== Small molecules in tomato ketchup by positive-mode LC-MS/MS ==

Ketchup, a processed condiment made from tomato with vinegar, sugar and spices, was extracted with methanol and water and analysed by reverse-phase LC-MS/MS in positive ion mode. Names are library matches of fragment spectra and cover only part of the product's chemistry.

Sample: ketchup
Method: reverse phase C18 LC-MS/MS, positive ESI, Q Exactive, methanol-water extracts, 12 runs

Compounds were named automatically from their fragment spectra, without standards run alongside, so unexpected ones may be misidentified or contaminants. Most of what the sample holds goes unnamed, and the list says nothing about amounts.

Compound,Runs seen in
Glutamic acid,11/12
Citric acid,6/12
Feruloyltyramine,6/12
Suberic acid,6/12
Tetrahydroharman-3-carboxylic acid,6/12
Tyrosine,6/12
Loliolide,5/12
5'-Deoxy-5'-(methylsulfinyl)adenosine,3/12
Arginine,2/12
Butylphthalide,2/12

Tetrahydroharman-3-carboxylic acid is a tetrahydro-β-carboline that forms from tryptophan during processing and is known from tomato products. Butylphthalide is an aroma compound of celery, probably from spices in the recipe, and glutamic acid is abundant in ripe tomato.